== Glutamine synthetase cytosolic isozyme 1-4 (GLN1-4) in Arabidopsis thaliana [Q9FMD9] ==

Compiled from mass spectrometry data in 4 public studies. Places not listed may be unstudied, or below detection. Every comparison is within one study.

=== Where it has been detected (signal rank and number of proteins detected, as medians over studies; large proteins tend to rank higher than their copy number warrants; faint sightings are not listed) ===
root — #970 of 7800 (2 studies, 890 to 1100)
mature pollen — #1300 of 3700 (1 study)

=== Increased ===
Arabidopsis thaliana Col-0 plants; nitrogen starvation vs control with nitrogen: 320-fold (n=4)
Arabidopsis thaliana plants; nitrogen starvation vs control with nitrogen, in atg5 knockout: 100-fold (n=4)
Arabidopsis thaliana plants; nitrogen starvation vs control with nitrogen, in atg7 knockout: 570-fold (n=4)
Arabidopsis thaliana plants; nitrogen starvation vs control with nitrogen, in atg8 nine-gene mutant: 410-fold (n=4)

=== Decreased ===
roots of 11-day-old Arabidopsis thaliana seedlings; 10 mM KNO3 vs 1 mM KNO3, in Col-0 wild type: 2.6-fold (n=4)
roots of 11-day-old Arabidopsis thaliana seedlings; 10 mM KNO3 vs 1 mM KNO3, in nlp7 mutant: 2.8-fold (n=4)
roots of 11-day-old Arabidopsis thaliana seedlings; 10 mM KNO3 vs 1 mM KNO3, in anac mutant: 2.3-fold (n=3)